== CDC2L1 Cell division cycle 2-like 1 (PITSLRE proteins) in Gallus gallus ==

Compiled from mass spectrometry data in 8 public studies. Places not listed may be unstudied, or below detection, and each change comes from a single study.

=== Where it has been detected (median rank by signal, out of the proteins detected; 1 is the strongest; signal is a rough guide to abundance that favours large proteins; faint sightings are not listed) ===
- bursa of Fabricius (Gallus gallus with Reticuloendotheliosis virus) [#620 of 5600 (1 study)]
- DT40 cells [#1200 of 5100 (2 studies, 1000 to 1400)]
- midbrain [#1300 of 5800 (1 study)]
- chondrogenic micromass culture [#1400 of 5900 (1 study)]
- brain [#2100 of 6300 (1 study)]
- liver [#2600 of 5300 (1 study)]

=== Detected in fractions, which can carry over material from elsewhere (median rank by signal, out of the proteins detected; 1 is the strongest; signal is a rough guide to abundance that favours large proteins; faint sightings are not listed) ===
- DT40 cells, chromatin [#950 of 4200 (1 study)]

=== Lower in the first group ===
- day 15 vs day 1 of chondrogenic culture [chondrogenic micromass cultures from chicken embryonic limb bud chondroprogenitor cells]: 1.7x (n=3)

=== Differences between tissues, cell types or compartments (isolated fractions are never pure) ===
- migrasomes (collagen) vs cell body [Gallus gallus embryo cells]: 1.6x lower (n=3)
- migrasomes (trypsin) vs cell body [Gallus gallus embryo cells]: 1.8x lower (n=2)